Metabolites identified across pooled tissues of oleander (Nerium oleander)

Several tissues of the ornamental shrub Nerium oleander were profiled by liquid chromatography with tandem mass spectrometry and combined into one reference metabolome. Compounds were named by matching fragment spectra to spectral libraries, with redundant spectra removed. Oleander is best known for its toxic cardiac glycosides, such as oleandrin, and also makes phenolic acids, flavonoids and triterpenoids.

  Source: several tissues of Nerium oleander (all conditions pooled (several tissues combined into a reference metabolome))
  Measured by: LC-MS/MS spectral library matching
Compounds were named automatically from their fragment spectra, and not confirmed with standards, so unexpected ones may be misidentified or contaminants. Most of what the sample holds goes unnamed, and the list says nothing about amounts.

  2-Isopropylmalic acid
  3-O-Feruloylquinic acid
  5'-Methylthioadenosine
  Caffeoylquinic acid
  Chlorogenic acid
  Choline
  Citramalic acid
  Citric acid
  Dehydroascorbic acid
  Loliolide
  Meglutol
  Methyl ferulate
  Methylglutaric acid
  N-Acetylphenylalanine
  Pantothenic acid
  Phenylalanine
  Pyridoxal
  Pyridoxine
  Quinic acid
  Tryptophan
  Vicenin 2

The matched compounds are mostly ordinary plant metabolites: hydroxycinnamic acid esters of quinic acid such as chlorogenic and feruloylquinic acids, organic acids of central metabolism, amino acids and B vitamins. Loliolide, a carotenoid breakdown product, and vicenin-2, a flavone C-glycoside, are also among the matches.